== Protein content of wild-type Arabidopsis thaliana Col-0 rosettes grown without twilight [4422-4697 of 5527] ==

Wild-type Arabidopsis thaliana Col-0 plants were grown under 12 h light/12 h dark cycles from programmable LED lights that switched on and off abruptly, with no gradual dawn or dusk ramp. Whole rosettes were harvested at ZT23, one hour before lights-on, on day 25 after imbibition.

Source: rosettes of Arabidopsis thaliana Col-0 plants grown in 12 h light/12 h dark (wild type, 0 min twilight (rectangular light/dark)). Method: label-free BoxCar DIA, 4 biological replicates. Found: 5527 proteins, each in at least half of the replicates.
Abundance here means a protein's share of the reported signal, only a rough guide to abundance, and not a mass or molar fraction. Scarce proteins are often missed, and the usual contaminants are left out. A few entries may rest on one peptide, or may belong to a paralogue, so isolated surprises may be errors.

UGT74F2 (UDP-glycosyltransferase 74F2): 4.2 ppm; PH1 (Pleckstrin homology domain-containing protein 1): 4.2 ppm; At5g66590 (CAP (Cysteine-rich secretory proteins%2C Antigen 5%2C and Pathogenesis-related 1 protein) superfamily protein): 4.2 ppm; At2g35790 (transmembrane protein): 4.2 ppm; ALA11 (Probable phospholipid-transporting ATPase 11): 4.2 ppm; AT5G05670 (signal recognition particle binding protein): 4.2 ppm; GN (ARF guanine-nucleotide exchange factor GNOM): 4.2 ppm; WSD1 (Wax ester synthase/diacylglycerol acyltransferase 1): 4.2 ppm.
FLA17 (Fasciclin-like arabinogalactan protein 17): 4.2 ppm; AT1G18700 (DNAJ heat shock N-terminal domain-containing protein): 4.2 ppm; At3g07568 (fanconi anemia group D2 protein): 4.2 ppm; At1g08160 (Uncharacterized protein At1g08160): 4.2 ppm; AT5G42150.1 (Glutathione S-transferase family protein): 4.2 ppm; TON1B (Protein TONNEAU 1b): 4.2 ppm; SKP1B (SKP1-like protein 1B): 4.1 ppm; AT2G04280.1 (calcium ion-binding protein): 4.1 ppm.
At5g22610 (Putative F-box/FBD/LRR-repeat protein At5g22610): 4.1 ppm; CALS12 (Callose synthase 12): 4.1 ppm; VPS24-1 (Vacuolar protein sorting-associated protein 24 homolog 1): 4.1 ppm; At3g57990 (Uncharacterized protein): 4.1 ppm; At4g15770 (RNA binding protein): 4.1 ppm; AT1G13730 (Nuclear transport factor 2 (NTF2) family protein with RNA binding (RRM-RBD-RNP motifs) domain-containing protein): 4.1 ppm; CCR4-1 (Carbon catabolite repressor protein 4 homolog 1): 4.1 ppm; At1g15470 (Transducin/WD40 repeat-like superfamily protein): 4.1 ppm.
PTI12 (PTI1-like tyrosine-protein kinase 2): 4.1 ppm; AT4G38040 (Exostosin family protein): 4.1 ppm; AT1G22850 (SNARE associated Golgi protein family): 4.1 ppm; At2g20050/At2g20040 (Protein phosphatase 2C and cyclic nucleotide-binding/kinase domain-containing protein): 4.1 ppm; BRR2C (DExH-box ATP-dependent RNA helicase DExH14): 4.1 ppm; CSK (Chloroplast sensor kinase, chloroplastic): 4.1 ppm; At4g37210 (Tetratricopeptide repeat (TPR)-like superfamily protein): 4.1 ppm; LOG2 (Probable E3 ubiquitin-protein ligase LOG2): 4.1 ppm.
At1g05270 (TraB family protein): 4.1 ppm, found in 2 of 4; U2B'' (U2 small nuclear ribonucleoprotein B''): 4.1 ppm; RABA2D (Ras-related protein RABA2d): 4.1 ppm; AT1G20225.1 (Thioredoxin superfamily protein): 4.1 ppm; SAE2 (SUMO-activating enzyme subunit 2): 4.1 ppm; NAS4 (Probable nicotianamine synthase 4): 4.1 ppm; At5g38990 (Probable receptor-like protein kinase At5g38990): 4 ppm; At1g68070 (Zinc finger%2C C3HC4 type (RING finger) family protein): 4 ppm, found in 3 of 4.
AT4G13030 (P-loop containing nucleoside triphosphate hydrolases superfamily protein): 4 ppm, found in 2 of 4; CYP71B34 (Cytochrome P450 71B34): 4 ppm, found in 3 of 4; RPP8L4 (Probable disease resistance RPP8-like protein 4): 4 ppm; AT3G20920 (translocation protein-like protein): 4 ppm; XI-B/XI-2 (Myosin-8): 4 ppm; SMT3 (24-methylenesterol C-methyltransferase 3): 4 ppm; AT5G39530 (Uncharacterized protein): 4 ppm; BCHC2 (BEACH domain-containing protein C2): 3.9 ppm.
DGK7 (Diacylglycerol kinase 7): 3.9 ppm, found in 3 of 4; BGLU16 (Beta-glucosidase 16): 3.9 ppm; matK (Maturase K): 3.9 ppm; AKR4C9 (NADPH-dependent aldo-keto reductase, chloroplastic): 3.9 ppm; MAP1A (Methionine aminopeptidase 1A): 3.9 ppm; CID7 (Polyadenylate-binding protein-interacting protein 7): 3.9 ppm; STP1 (Sugar transport protein 1): 3.9 ppm; At4g39840 (cell wall integrity/stress response component-like protein): 3.9 ppm.
At5g15680 (ARM repeat superfamily protein): 3.9 ppm; At3g17780 (B-cell receptor-associated-like protein): 3.9 ppm; PTB (Polypyrimidine tract-binding protein homolog 1): 3.9 ppm, found in 3 of 4; LTP6 (Non-specific lipid-transfer protein 6): 3.9 ppm; At1g71950 (Proteinase inhibitor%2C propeptide): 3.8 ppm; At2g33600 (NAD(P)-binding Rossmann-fold superfamily protein): 3.8 ppm; KCS16 (3-ketoacyl-CoA synthase 16): 3.8 ppm; NRPC2 (DNA-directed RNA polymerase III subunit 2): 3.8 ppm.
DDB1B (DNA damage-binding protein 1b): 3.8 ppm; At1g51650 (ATP synthase subunit epsilon, mitochondrial): 3.8 ppm, found in 2 of 4; AT5G18230 (transcription regulator NOT2/NOT3/NOT5 family protein): 3.8 ppm; At5g44600 (S-adenosyl-L-methionine-dependent methyltransferases superfamily protein): 3.8 ppm; PDK ([Pyruvate dehydrogenase (acetyl-transferring)] kinase, mitochondrial): 3.8 ppm; UGE2 (UDP-glucose 4-epimerase 2): 3.8 ppm; PME51 (Probable pectinesterase/pectinesterase inhibitor 51): 3.8 ppm; CALS3 (Callose synthase 3): 3.8 ppm.
At3g62820 (Plant invertase/pectin methylesterase inhibitor superfamily protein): 3.8 ppm; At5g43745 (Putative ion channel POLLUX-like 2): 3.8 ppm, found in 3 of 4; PRP31 (U4/U6 small nuclear ribonucleoprotein Prp31 homolog): 3.8 ppm; MBP1 (Myrosinase-binding protein 1): 3.8 ppm, found in 3 of 4; MES12 (Putative methylesterase 12, chloroplastic): 3.8 ppm; RPS11B (Small ribosomal subunit protein uS17y): 3.8 ppm; At1g66130 (NAD(P)-binding Rossmann-fold superfamily protein): 3.8 ppm; UTR3/UTR1 (UDP-galactose/UDP-glucose transporter 3): 3.8 ppm.
AGD6 (Probable ADP-ribosylation factor GTPase-activating protein AGD6): 3.8 ppm; MOS1 (Protein MODIFIER OF SNC1 1): 3.8 ppm; At1g19130 (RmlC-like jelly roll fold protein): 3.8 ppm; AT4G13550 (putative triglyceride lipase): 3.8 ppm; UBP14 (Ubiquitin carboxyl-terminal hydrolase 14): 3.8 ppm; CESA2 (Cellulose synthase A catalytic subunit 2 [UDP-forming]): 3.7 ppm; AT5G27970 (ARM repeat superfamily protein): 3.7 ppm, found in 3 of 4; At4g36680 (Small ribosomal subunit protein mL103 (rPPR7)): 3.7 ppm.
AT4G18905 (Transducin/WD40 repeat-like superfamily protein): 3.7 ppm; DRMH1 (Dormancy-associated protein homolog 1): 3.7 ppm; SUS6 (Sucrose synthase 6): 3.7 ppm; NDB2 (External alternative NAD(P)H-ubiquinone oxidoreductase B2, mitochondrial): 3.7 ppm; LSH10 (Protein LIGHT-DEPENDENT SHORT HYPOCOTYLS 10): 3.7 ppm; AT3G07090 (PPPDE putative thiol peptidase family protein): 3.7 ppm; VPS36 (Vacuolar protein sorting-associated protein 36): 3.7 ppm; LTPG31 (Non-specific lipid transfer protein GPI-anchored 31): 3.7 ppm.
DAD1 (Dolichyl-diphosphooligosaccharide--protein glycosyltransferase subunit DAD1): 3.7 ppm; AT3G56130 (biotin/lipoyl attachment domain-containing protein): 3.7 ppm; ABCI21 (ABC transporter I family member 21): 3.7 ppm; AIG2LB (AIG2-like protein B): 3.7 ppm; TRZ4 (tRNAse Z TRZ4, mitochondrial): 3.7 ppm; At1g62600 (Flavin-containing monooxygenase FMO GS-OX-like 4): 3.7 ppm; At5g53650 (ABC transporter A family protein): 3.7 ppm; At2g19870 (tRNA/rRNA methyltransferase (SpoU) family protein): 3.7 ppm.
At1g54610 (Probable serine/threonine-protein kinase At1g54610): 3.6 ppm; At5g01460 (LIMR family protein At5g01460): 3.6 ppm; NFD2 (Protein NUCLEAR FUSION DEFECTIVE 2): 3.6 ppm; At5g41050 (Pollen Ole e 1 allergen and extensin family protein): 3.6 ppm; DSK2B (Ubiquitin domain-containing protein DSK2b): 3.6 ppm; ChiC (Class V chitinase): 3.6 ppm; MAP70.1 (Microtubule-associated protein 70-1): 3.6 ppm, found in 3 of 4; GNL1 (ARF guanine-nucleotide exchange factor GNL1): 3.6 ppm.
At3g09860 (actin T1-like protein): 3.6 ppm; NTMC2T6.1 (C2 domain-containing protein At1g53590): 3.6 ppm; TET7 (Tetraspanin-7): 3.6 ppm, found in 2 of 4; AVPL1 (Pyrophosphate-energized membrane proton pump 2): 3.6 ppm; PVA21 (Vesicle-associated protein 2-1): 3.6 ppm; At1g04800 (glycine-rich protein): 3.6 ppm; AT3G13990 (dentin sialophosphoprotein%2C putative (DUF1296)): 3.6 ppm; APY2 (Apyrase 2): 3.6 ppm.
At3g18230 (Octicosapeptide/Phox/Bem1p family protein): 3.6 ppm; At3g46220 (E3 UFM1-protein ligase 1 homolog): 3.6 ppm; RBL15 (Rhomboid-like protein 15): 3.6 ppm; At3g18940 (clast3-like protein): 3.6 ppm, found in 3 of 4; NUDT2 (Nudix hydrolase 2): 3.6 ppm; AT3G08780 (BRISC complex subunit Abro1-like protein): 3.5 ppm; At2g44525 (NADH dehydrogenase ubiquinone 1 alpha subcomplex assembly factor-like protein (DUF498/DUF598)): 3.5 ppm; PQL3 (PsbQ-like protein 3, chloroplastic): 3.5 ppm.
PUX11 (Plant UBX domain-containing protein 11): 3.5 ppm; GOS12 (Golgi SNAP receptor complex member 1-2): 3.5 ppm; UBP7 (Ubiquitin carboxyl-terminal hydrolase 7): 3.5 ppm; SAC4 (Phosphoinositide phosphatase SAC4): 3.5 ppm; SYP122 (Syntaxin-122): 3.5 ppm; NDT1 (Nicotinamide adenine dinucleotide transporter 1, chloroplastic): 3.5 ppm; At3g16850 (Pectin lyase-like superfamily protein): 3.5 ppm, found in 3 of 4; NRPB8B (DNA-directed RNA polymerases II, IV and V subunit 8B): 3.5 ppm.
At3g27230 (S-adenosyl-L-methionine-dependent methyltransferases superfamily protein): 3.5 ppm; At1g64850 (Calcium-binding EF hand family protein): 3.5 ppm; ITPK4 (Inositol 1,3,4-trisphosphate 5/6-kinase 4): 3.4 ppm; At2g47380 (Probable cytochrome c oxidase subunit 5C-1): 3.4 ppm; BZIP16 (bZIP transcription factor 16): 3.4 ppm; UPF3 (Regulator of nonsense transcripts UPF3): 3.4 ppm; At4g25730 (FtsJ-like methyltransferase family protein): 3.4 ppm, found in 3 of 4; ENODL9 (Early nodulin-like protein 9): 3.4 ppm.
At5g65750 (2-oxoglutarate dehydrogenase%2C E1 component): 3.4 ppm; AT2G44710 (RNA-binding (RRM/RBD/RNP motifs) family protein): 3.4 ppm; PFC1 (Ribosomal RNA small subunit methyltransferase, chloroplastic): 3.4 ppm; PDP2 (PWWP domain-containing protein 2): 3.4 ppm; CCC1 (Cation-chloride cotransporter 1): 3.4 ppm; LIP1 (Lipoyl synthase, mitochondrial): 3.3 ppm; AT5G59610 (Chaperone DnaJ-domain superfamily protein): 3.3 ppm; LIS (U4/U6 small nuclear ribonucleoprotein PRP4-like protein): 3.3 ppm.
At1g62520 (sulfated surface-like glycoprotein): 3.3 ppm; AT3G01060 (lysine-tRNA ligase): 3.3 ppm; BSK5 (Serine/threonine-protein kinase BSK5): 3.3 ppm; STA1 (Protein STABILIZED1): 3.3 ppm; At2g35920 (DExH-box ATP-dependent RNA helicase DExH1): 3.3 ppm; AT5G64670.1 (Ribosomal protein L18e/L15 superfamily protein): 3.3 ppm; AT1G18270 (ketose-bisphosphate aldolase class-II family protein): 3.3 ppm; AT1G62850 (Class I peptide chain release factor): 3.3 ppm.
TATA (Sec-independent protein translocase protein TATA, chloroplastic): 3.3 ppm; SRF6 (Protein STRUBBELIG-RECEPTOR FAMILY 6): 3.3 ppm; CBSDUFCH1 (Putative DUF21 domain-containing protein At3g13070, chloroplastic): 3.3 ppm; AT2G25670 ((thale cress) hypothetical protein): 3.3 ppm; AT1G59710 (actin cross-linking protein (DUF569)): 3.3 ppm; ICR3 (Interactor of constitutive active ROPs 3): 3.3 ppm; CAMTA2 (Calmodulin-binding transcription activator 2): 3.2 ppm; RFNR2 (Ferredoxin--NADP reductase, root isozyme 2, chloroplastic): 3.2 ppm.
PIR (Protein PIR): 3.2 ppm; AT3G12470.1 (Polynucleotidyl transferase%2C ribonuclease H-like superfamily protein): 3.2 ppm, found in 3 of 4; SAUR28 (Auxin-responsive protein SAUR28): 3.2 ppm; At1g27430 (GYF domain-containing protein): 3.2 ppm; AT1G09050 (arginine-glutamic acid dipeptide repeat protein): 3.2 ppm; EIF4B1 (Eukaryotic translation initiation factor 4B1): 3.2 ppm; At3g25680 (SLH domain protein): 3.2 ppm; CDS5 (Phosphatidate cytidylyltransferase 5, chloroplastic): 3.2 ppm, found in 3 of 4.
At1g31410 (putrescine-binding periplasmic protein-like protein): 3.2 ppm; At2g18900 (Transducin/WD40 repeat-like superfamily protein): 3.2 ppm; SYP51 (Syntaxin-51): 3.2 ppm; NIFU5 (NifU-like protein 5, mitochondrial): 3.2 ppm; NSN1 (Guanine nucleotide-binding protein-like NSN1): 3.1 ppm; PGL2 (Probable 6-phosphogluconolactonase 2): 3.1 ppm; CYP72A13 (Cytochrome P450 72A13): 3.1 ppm; ABCB21 (ABC transporter B family member 21): 3.1 ppm.
MIC10 (MICOS complex subunit MIC10): 3.1 ppm; At1g27020 (plant/protein): 3.1 ppm; At2g29310 (Tropinone reductase homolog At2g29310): 3.1 ppm; CSN7 (COP9 signalosome complex subunit 7): 3.1 ppm; NUP35 (Nuclear pore complex protein NUP35): 3.1 ppm; AT3G52660.1 (RNA-binding (RRM/RBD/RNP motifs) family protein): 3.1 ppm; PAP11 (Probable plastid-lipid-associated protein 11, chloroplastic): 3.1 ppm; ACP3 (Acyl carrier protein 3, chloroplastic): 3.1 ppm.
PEP (RNA-binding KH domain-containing protein PEPPER): 3.1 ppm; RABC2B (Ras-related protein RABC2b): 3.1 ppm; At5g17010 (D-xylose-proton symporter-like 2): 3.1 ppm; VPS29 (Vacuolar protein sorting-associated protein 29): 3 ppm; AT1G05320 (myosin heavy chain%2C embryonic smooth protein): 3 ppm; RABA1I (Ras-related protein RABA1i): 3 ppm; AT5G24165 ((thale cress) hypothetical protein): 3 ppm; NFD5 (Small ribosomal subunit protein mS77 (rPPR2)): 3 ppm.
PAM71 (Protein PAM71, chloroplastic): 3 ppm, found in 3 of 4; FCLY (Farnesylcysteine lyase): 3 ppm; At1g44820 (Peptidase M20/M25/M40 family protein): 3 ppm; AT2G31060 (elongation factor family protein): 3 ppm; At1g20970 (calponin-like domain protein): 3 ppm; WEB1 (Protein WEAK CHLOROPLAST MOVEMENT UNDER BLUE LIGHT 1): 3 ppm; At1g64390 (Endoglucanase 6): 3 ppm; AFC3 (Serine/threonine-protein kinase AFC3): 3 ppm.
AIR9 (187-kDa microtubule-associated protein AIR9): 3 ppm; NUDT26 (Nudix hydrolase 26, chloroplastic): 3 ppm; At4g34412 (EKC/KEOPS complex subunit tprkb-like protein): 3 ppm; AT3G28670 (oxidoreductase%2C zinc-binding dehydrogenase family protein): 2.9 ppm; PAGR (Protein PECTIC ARABINOGALACTAN SYNTHESIS-RELATED): 2.9 ppm, found in 2 of 4; ATG101 (Autophagy-related protein 101): 2.9 ppm, found in 3 of 4; At5g33370 (GDSL esterase/lipase At5g33370): 2.9 ppm, found in 3 of 4; LACS2 (Long chain acyl-CoA synthetase 2): 2.9 ppm.
PER49 (Peroxidase 49): 2.9 ppm; THA2 (Probable low-specificity L-threonine aldolase 2): 2.9 ppm; SCPL45 (Serine carboxypeptidase-like 45): 2.9 ppm, found in 3 of 4; At2g34970 (Trimeric LpxA-like enzyme): 2.9 ppm; AT4G30600 (signal recognition particle receptor alpha subunit family protein): 2.9 ppm; AT2G34310 (Uncharacterized protein): 2.9 ppm; AT3G55600 (Membrane fusion protein Use1): 2.9 ppm; NUCL2 (Nucleolin 2): 2.9 ppm.
PRMT12 (Probable protein arginine N-methyltransferase 1.2): 2.9 ppm; QUA3 (Probable pectin methyltransferase QUA3): 2.9 ppm, found in 3 of 4; GUN1 (Pentatricopeptide repeat-containing protein GUN1, chloroplastic): 2.9 ppm; MOB1B/MOB1A (MOB kinase activator-like 1B): 2.9 ppm, found in 3 of 4; At5g09880 (Splicing factor%2C CC1-like protein): 2.9 ppm; GHR1 (LRR receptor-like serine/threonine-protein kinase GHR1): 2.9 ppm, found in 3 of 4; NUP96 (Nuclear pore complex protein NUP96): 2.9 ppm; GPX5 (Probable glutathione peroxidase 5): 2.9 ppm.
HDT2 (Histone deacetylase HDT2): 2.9 ppm; MOS4 (Pre-mRNA-splicing factor SPF27 homolog): 2.8 ppm; AT5G50680 (SUMO-activating enzyme 1B): 2.8 ppm; At3g44380 (Late embryogenesis abundant (LEA) hydroxyproline-rich glycoprotein family): 2.8 ppm; SSL8 (Protein STRICTOSIDINE SYNTHASE-LIKE 8): 2.8 ppm, found in 3 of 4; AT4G15020.1 (hAT transposon superfamily): 2.8 ppm; NUP133 (Nuclear pore complex protein NUP133): 2.8 ppm; ALDH22A1 (Aldehyde dehydrogenase 22A1): 2.8 ppm.
AT4G14385 (histone acetyltransferase subunit NuA4-domain protein): 2.8 ppm; At5g53770 (Nucleotidyltransferase family protein): 2.8 ppm; GID8 (Protein GID8 homolog): 2.8 ppm; AT3G60810 (DUF1499 family protein): 2.8 ppm; SWO1 (Protein SWOLLEN 1): 2.8 ppm; TIM22-3 (Mitochondrial import inner membrane translocase subunit TIM22-3): 2.8 ppm; NAPRT1 (Nicotinate phosphoribosyltransferase 1): 2.8 ppm; AT1G48110 (evolutionarily conserved C-terminal region 7): 2.8 ppm.
SH3P3 (SH3 domain-containing protein 3): 2.8 ppm; AT2G26210 (Ankyrin repeat family protein): 2.8 ppm; At5g42470 (BRCA1-A complex subunit BRE-like protein): 2.8 ppm, found in 3 of 4; CUL4 (Cullin-4): 2.8 ppm; IMP1B (Mitochondrial ATP-independent inner membrane protease subunit 2): 2.7 ppm; CRWN4/BCAT5 (Protein CROWDED NUCLEI 4): 2.7 ppm; CKL3 (Casein kinase 1-like protein 3): 2.7 ppm; UGT71C4 (Flavonol 3-O-glucosyltransferase UGT71C4): 2.7 ppm.
At1g14210 (Ribonuclease T2 family protein): 2.7 ppm; LIP5 (Protein HOMOLOG OF MAMMALIAN LYST-INTERACTING PROTEIN 5): 2.7 ppm; PILS3 (Protein PIN-LIKES 3): 2.7 ppm; RPP2C (Large ribosomal subunit protein P2x): 2.7 ppm; IQD31 (Protein IQ-DOMAIN 31): 2.7 ppm; RRP6L2 (Protein RRP6-like 2): 2.7 ppm, found in 3 of 4; At2g29340 (Tropinone reductase homolog At2g29340): 2.7 ppm; PEX22 (Peroxisome biogenesis protein 22): 2.7 ppm.
PUX8 (Plant UBX domain-containing protein 8): 2.7 ppm; EXO70B1 (Exocyst complex component EXO70B1): 2.7 ppm; At4g32605 (Mitochondrial glycoprotein family protein): 2.7 ppm; At1g80270 (Pentatricopeptide repeat-containing protein At1g80270, mitochondrial): 2.7 ppm; CRY1 (Cryptochrome-1): 2.7 ppm; RNU1 (U1 small nuclear ribonucleoprotein 70 kDa): 2.7 ppm; At4g16180 (transmembrane protein): 2.7 ppm; AT3G03270 (Adenine nucleotide alpha hydrolases-like superfamily protein): 2.7 ppm, found in 3 of 4.
At2g20920 (chaperone (DUF3353)): 2.7 ppm; UKL1 (Uridine/cytidine kinase UKL1, chloroplastic): 2.7 ppm; SSL11 (Protein STRICTOSIDINE SYNTHASE-LIKE 11): 2.7 ppm; At1g49740 (PLC-like phosphodiesterases superfamily protein): 2.7 ppm.